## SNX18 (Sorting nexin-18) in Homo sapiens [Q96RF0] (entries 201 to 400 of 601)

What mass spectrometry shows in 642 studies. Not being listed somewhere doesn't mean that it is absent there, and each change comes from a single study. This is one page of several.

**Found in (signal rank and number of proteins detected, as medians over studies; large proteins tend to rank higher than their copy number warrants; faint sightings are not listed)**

- iPSC-derived dopaminergic neurons: #3300 of 8800 (1 study)
- ovarian tumor: #3100 of 7300 (3 studies, 100 to 3100)
- umbilical vein endothelial cells: #2700 of 5900 (3 studies, 2700 to 3000)
- SK-MEL-2 cells: #2900 of 6600 (1 study)
- adipose-derived stem cells: #2000 of 3100 (1 study)
- DKFZ-BT66 cells: #2700 of 5700 (1 study)
- brainstem organoids: #2000 of 3000 (1 study)
- pleura: #2700 of 5500 (1 study)
- cerebral cortex: #2800 of 6100 (2 studies, 2700 to 3000)
- HFFF2 cells (Homo sapiens with Human betaherpesvirus 5): #3000 of 6800 (1 study)
- heart left ventricle: #3000 of 6800 (2 studies, 2800 to 3200)
- ML-2 cells: #2800 of 5800 (1 study)
- coronary artery endothelial cells: #2500 of 4800 (2 studies, 2200 to 2800)
- skin organoid epidermis: #3100 of 7100 (1 study)
- limbal epithelial stem cells: #2400 of 4100 (1 study)
- bone marrow mesenchymal progenitor cells: #2200 of 3500 (1 study)
- kidney tubulointerstitium: #3000 of 6800 (1 study)
- medulla oblongata: #2000 of 2900 (1 study)
- BE(2)-C cells: #3200 of 7400 (1 study)
- ERα-CALUX cells: #2600 of 4700 (1 study)
- IMR-32 cells: #2100 of 3200 (1 study)
- organotypic epidermis: #3100 of 6700 (1 study)
- medulloblastoma: #3300 of 7700 (2 studies, 3100 to 3500)
- monocyte-derived mature dendritic cells (Homo sapiens with Human alphaherpesvirus 2): #2300 of 3800 (1 study)
- stem cell-derived cardiomyocyte aggregates: #2400 of 4000 (1 study)
- jejunal mucosa: #3000 of 6400 (1 study)
- THP-1 cells: #2800 of 5500 (10 studies, middle half 2400 to 3400)
- THP-1 macrophages: #2700 of 4900 (7 studies, 1600 to 4000)
- MM.1S cells: #3000 of 6400 (6 studies, 2500 to 3700)
- right atrial appendage: #2400 of 3900 (1 study)
- paraganglioma: #2300 of 3500 (1 study)
- Calu-3 cells (Homo sapiens with Severe acute respiratory syndrome coronavirus 2): #3300 of 7400 (3 studies, 2800 to 4300)
- pheochromocytoma cells: #2300 of 3600 (1 study)
- brainstem: #2500 of 4000 (1 study)
- ARPE-19 cells: #3500 of 8300 (1 study)
- hTERT RPE-1 cells: #3400 of 7800 (2 studies, 3000 to 3800)
- granulosa cells: #2700 of 4600 (3 studies, 2100 to 3100)
- liver endothelial cells: #3600 of 8400 (1 study)
- LPS141 cells: #3200 of 6600 (1 study)
- olfactory bulb: #2300 of 3300 (1 study)
- cancer cell lines: #3400 of 7300 (1 study)
- ovarian carcinoma: #2600 of 4400 (1 study)
- hippocampus: #2800 of 5000 (2 studies, 2600 to 3100)
- brain microvascular endothelial cells: #2900 of 5300 (3 studies, 2800 to 4400)
- Flp-In 293 cells: #3500 of 7700 (1 study)
- induced neurons: #3300 of 6700 (4 studies, 1200 to 3700)
- KCNR cells: #3800 of 8700 (1 study)
- T24 cells: #3100 of 6100 (2 studies, 1500 to 4800)
- bile duct: #2800 of 4600 (1 study)
- T-REx-293 cells: #3800 of 8900 (1 study)
- patient-derived glioblastoma cells: #2600 of 4100 (1 study)
- CA1 region of hippocampus: #3000 of 5300 (1 study)
- liver metastasis: #3400 of 7000 (1 study)
- urinary bladder: #2800 of 4600 (1 study)
- liver: #2900 of 5000 (10 studies, middle half 2500 to 3300)
- fibroblasts (Homo sapiens with Human betaherpesvirus 5): #3400 of 6900 (1 study)
- entorhinal cortex: #2900 of 4800 (1 study)
- kidney cortex: #3200 of 6200 (1 study)
- iPSC-derived cardiac cells: #3400 of 6800 (1 study)
- MDA-MB-468 cells: #4300 of 11000 (1 study)
- GAMG cells: #3400 of 7000 (2 studies, 2900 to 4000)
- endothelial colony forming cells: #3800 of 8300 (1 study)
- iPSC-derived cardioids: #2800 of 4600 (1 study)
- giant cell tumor of bone cells: #3500 of 7000 (1 study)
- tumor pericytes: #3100 of 5600 (1 study)
- MFM223 and MDA-MB-231 cells: #3500 of 6900 (1 study)
- aortic smooth muscle cells: #3000 of 5300 (1 study)
- AC16 cells: #3400 of 6500 (2 studies, 2500 to 4300)
- Calu-3 cells: #3600 of 7400 (2 studies, 2700 to 4500)
- DAOY cells: #3500 of 7000 (1 study)
- mesenchymal stem cells: #3300 of 6300 (3 studies, 1500 to 4000)
- perirhinal cortex: #3000 of 4900 (1 study)
- EBC-1 cells: #3600 of 7100 (1 study)
- HUVEC: #3500 of 6500 (5 studies, 2000 to 4200)
- pluripotent stem cells: #3200 of 5600 (1 study)
- metastatic pancreatic ductal adenocarcinoma tumor: #3600 of 7000 (1 study)
- OKF6/TERT1 cells: #2800 of 4100 (1 study)
- pancreatic cancer cells: #3700 of 7000 (2 studies, 3500 to 3800)
- skull: #3100 of 5100 (1 study)
- hepatocytes: #3100 of 5200 (2 studies, 2900 to 3400)
- synovial membrane: #3700 of 7000 (1 study)
- keratinocytes: #2800 of 4000 (1 study)
- SEM cells: #4000 of 8100 (1 study)
- transplanted colon organoids: #3600 of 6700 (1 study)
- CD4+CCR6+ T cells: #3100 of 5000 (1 study)
- MEL202 R625G-DEG cells: #3900 of 7900 (1 study)
- N/TERT-1 keratinocytes: #3700 of 6900 (1 study)
- PL-21 cells: #3400 of 5700 (1 study)
- myotubes: #3100 of 4800 (1 study)
- OCI-AML5 cells: #3400 of 5900 (1 study)
- craniopharyngioma: #3300 of 5300 (1 study)
- Caco-2 cells: #3900 of 7400 (1 study)
- CD4+ CAR-T cells: #3200 of 5100 (1 study)
- MCF7 and T47D cells: #3900 of 7400 (1 study)
- prefrontal cortex: #4200 of 8500 (1 study)
- HEK293 Flp-In cells: #4200 of 8400 (1 study)
- embryonic stem cells: #4300 of 9000 (3 studies, 4200 to 4600)
- placenta barrier model: #3800 of 7000 (1 study)
- trophectoderm-like cells: #4200 of 8600 (1 study)
- jejunal enterocytes: #3600 of 6200 (1 study)
- endothelial cells: #3000 of 4300 (1 study)
- Caco-2 cells (Homo sapiens with Severe acute respiratory syndrome coronavirus 2): #3900 of 7400 (1 study)
- tumor: #3600 of 6200 (1 study)
- JeKo-1 cells: #3400 of 5500 (1 study)
- cerebral organoids: #4000 of 7500 (3 studies, 3400 to 4200)
- retinal pigment epithelium: #3900 of 7100 (1 study)
- induced pluripotent stem cells: #4100 of 7900 (6 studies, 3300 to 5400)
- pericytes: #3700 of 6500 (1 study)
- Mast97 cells: #4300 of 8700 (1 study)
- esophagus: #3600 of 5900 (2 studies, 3300 to 3900)
- MIA PaCa-2 cells: #3400 of 5200 (1 study)
- MDA-MB-231 cells: #3800 of 6400 (12 studies, middle half 2600 to 4200)
- A375 cells: #4200 of 8000 (5 studies, 3000 to 4500)
- NCI-H1975 cells: #4200 of 7900 (1 study)
- THP-1 macrophages (Homo sapiens with Vaccinia virus): #4000 of 7200 (1 study)
- OECM-1 cells: #3900 of 6700 (1 study)
- AML cells: #3700 of 6000 (1 study)
- MD55A3 cells: #4200 of 7700 (1 study)
- interventricular septum: #3500 of 5400 (1 study)
- pericytes (Homo sapiens with Severe acute respiratory syndrome coronavirus 2): #3800 of 6500 (1 study)
- A-498 cells: #4100 of 7400 (1 study)
- Burkitt lymphoma tumor: #3300 of 4900 (1 study)
- HCT116 cells: #4200 of 7800 (9 studies, middle half 3800 to 4800)
- SK-MEL-147 cells: #4300 of 8000 (1 study)
- pericytes (Homo sapiens with Human immunodeficiency virus 1 with Severe acute respiratory syndrome coronavirus 2): #3900 of 6500 (1 study)
- HAP1 cells: #4100 of 7200 (8 studies, middle half 3900 to 4800)
- T-ALL cells: #4200 of 7500 (1 study)
- SW480 cells: #4400 of 8200 (4 studies, 3100 to 5400)
- neural progenitor cells: #4200 of 7500 (2 studies, 4000 to 4400)
- NCI-H2030 cells: #4300 of 7900 (1 study)
- colon mucosa: #3400 of 4900 (1 study)
- U2OS cells: #4100 of 7000 (10 studies, middle half 3100 to 4800)
- right atrium: #3500 of 5200 (1 study)
- 1BR3-hTERT cells: #4200 of 7400 (1 study)
- PLB-985 cells: #3800 of 5900 (1 study)
- Jurkat cells: #4200 of 7500 (7 studies, 3400 to 4600)
- peripheral blood leukemia cells: #3700 of 5600 (1 study)
- HCCLM3 cells: #3800 of 5800 (1 study)
- A431 cells: #4400 of 8000 (2 studies, 3900 to 5000)
- KBM-7 cells: #4300 of 7500 (1 study)
- LNCaP AI cells: #4100 of 6700 (1 study)
- HT-29 cells: #4300 of 7500 (3 studies, 4100 to 4400)
- A549-hACE2 cells (Homo sapiens with Severe acute respiratory syndrome coronavirus 2): #4100 of 6700 (1 study)
- TEX cells: #4100 of 6800 (1 study)
- head and neck squamous cell carcinoma tumor: #4800 of 9200 (1 study)
- A549-hACE2 cells: #4100 of 6700 (1 study)
- MAST109 cells: #4700 of 8700 (1 study)
- EOL-1 cells: #3800 of 5900 (1 study)
- U1 cells (Homo sapiens with Human immunodeficiency virus 1): #4100 of 6400 (1 study)
- iPSC-derived retinal pigment epithelium: #4400 of 7600 (1 study)
- NCI-H660 cells: #4900 of 9500 (1 study)
- HEK293T cells: #4300 of 7200 (17 studies, middle half 2900 to 4600)
- WM239A cells: #4300 of 7200 (1 study)
- A2780 cells: #4400 of 7600 (2 studies, 4300 to 4500)
- PC-3 cells: #4300 of 7000 (4 studies, 1900 to 4800)
- prostate cancer cells: #5000 of 9600 (1 study)
- testis: #3900 of 5700 (1 study)
- Kasumi-1 cells: #4000 of 5900 (1 study)
- HEK293 cells: #4400 of 7100 (22 studies, middle half 3600 to 4700)
- 293T cells: #4500 of 7600 (1 study)
- HaCaT cells: #4900 of 9000 (2 studies, 4800 to 5100)
- 293T cells (Homo sapiens with Severe acute respiratory syndrome coronavirus 2): #4600 of 7600 (1 study)
- OCI-AML3 cells: #4100 of 6000 (1 study)
- lymphoma cell lines: #5000 of 9100 (1 study)
- NCI-H292 cells: #4100 of 6000 (1 study)
- choroid plexus organoids: #4200 of 6300 (1 study)
- MOLM-13 cells: #4600 of 7600 (2 studies, 4100 to 5200)
- MCF-7 cells: #4600 of 7400 (7 studies, 3700 to 5700)
- T47D cells: #4400 of 6900 (1 study)
- Mono-Mac-6 cells: #4100 of 6000 (1 study)
- leukemic stem/progenitor cells: #4700 of 7800 (1 study)
- BLM cells: #4700 of 7700 (1 study)
- SH-SY5Y cells: #5300 of 9400 (3 studies, 3700 to 5300)
- 1321N1 cells: #5700 of 11000 (1 study)
- iPSC-derived neural cells: #5000 of 8300 (1 study)
- U-937 cells: #4400 of 6400 (3 studies, 4000 to 4800)
- HT-1080 cells: #5200 of 8900 (1 study)
- GP2d cells: #4300 of 6200 (1 study)
- hippocampal graft (Homo sapiens with Mus musculus): #4800 of 7600 (1 study)
- Huh7 cells: #5100 of 8200 (5 studies, 4100 to 6400)
- MV4-11 cells: #5100 of 8400 (2 studies, 4400 to 5800)
- BT-20 cells: #5100 of 8100 (1 study)
- MCF10A cells: #5100 of 8400 (2 studies, 4800 to 5500)
- U-87 MG cells: #5000 of 7900 (2 studies, 4900 to 5100)
- mobilized peripheral blood CD34+ cells: #5100 of 8300 (1 study)
- colon goblet cells: #4700 of 6800 (1 study)
- HepG2 cells: #5300 of 8500 (3 studies, 5200 to 5400)
- Ishikawa cells: #4700 of 6800 (1 study)
- cultured cancer cells: #5200 of 8300 (1 study)
- embryoid bodies: #4900 of 7200 (1 study)
- A549 cells: #5200 of 8100 (6 studies, 4300 to 5600)
- renal proximal tubular epithelial cells: #5000 of 7500 (1 study)
- Huh7 cells (Homo sapiens with Severe acute respiratory syndrome coronavirus 2): #5000 of 7600 (1 study)
- renal proximal tubular epithelial cells (Homo sapiens with BK polyomavirus): #5000 of 7500 (1 study)
- DLD-1 cells: #5600 of 9300 (2 studies, 5600 to 5700)
- NCI-H1568 cells: #4900 of 7200 (1 study)
- hESC-derived organoids: #5000 of 7200 (1 study)
- HMC3 cells: #5300 of 8200 (1 study)
- SW620 cells: #5300 of 7900 (1 study)
- LNCaP cells: #5600 of 8800 (1 study)